**Sus scrofa RAB3 GTPase activating non-catalytic protein subunit 2 (RAB3GAP2) [A0A287B4A4]**

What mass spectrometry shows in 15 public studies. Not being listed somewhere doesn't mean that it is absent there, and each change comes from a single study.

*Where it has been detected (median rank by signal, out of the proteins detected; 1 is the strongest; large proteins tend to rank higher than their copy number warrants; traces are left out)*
pituitary gland  no. 1100 of 6400 (1 study)
pancreatic ductal organoids  no. 1300 of 8300 (1 study)
caudate nucleus  no. 1200 of 5100 (1 study)
anterior pituitary cells  no. 1400 of 6400 (1 study)
cerebral cortex  no. 1300 of 4600 (1 study)
granulosa cells  no. 1600 of 4300 (1 study)
endometrium  no. 1900 of 5100 (1 study)
stomach fundus  no. 1400 of 2400 (1 study)
right atrium  no. 2100 of 5200 (1 study)
right ventricle  no. 2100 of 5000 (1 study)
skeletal muscle  no. 1600 of 3000 (1 study)
left ventricle  no. 2100 of 5000 (1 study)
proximal colon  no. 1700 of 3500 (1 study)
left atrium  no. 2100 of 5200 (1 study)
lung  no. 2400 of 6100 (1 study)
pancreas  no. 2500 of 6500 (2 studies, 2500 to 2600)
stomach pylorus  no. 2100 of 3000 (1 study)
liver  no. 2900 of 5600 (1 study)
distal colon  no. 2200 of 3200 (1 study)
duodenum  no. 2400 of 3500 (1 study)
longissimus dorsi muscle  no. 3100 of 5100 (1 study)
lung  no. 3200 of 4600 (1 study)